## CHLRE_17g734564v5 (RNA-editing substrate-binding complex 8 protein HEAT repeats domain-containing protein), Chlamydomonas reinhardtii

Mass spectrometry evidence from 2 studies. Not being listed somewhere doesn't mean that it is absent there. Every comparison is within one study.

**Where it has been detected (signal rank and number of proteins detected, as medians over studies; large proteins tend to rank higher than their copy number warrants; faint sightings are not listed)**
• cultured cells; rank 4400 of 11000 (1 study)

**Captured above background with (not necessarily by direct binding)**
• anti-HA pull-downs from Chlamydomonas reinhardtii cells; HA-tagged uL5 pull-down (chloramphenicol) vs untagged control pull-down: quantified only in uL5 chloramphenicol (n=3)
• anti-HA pull-downs from Chlamydomonas reinhardtii cells; HA-tagged uS3 pull-down (chloramphenicol) vs wild-type untagged control pull-down: quantified only in uS3 chloramphenicol (n=3)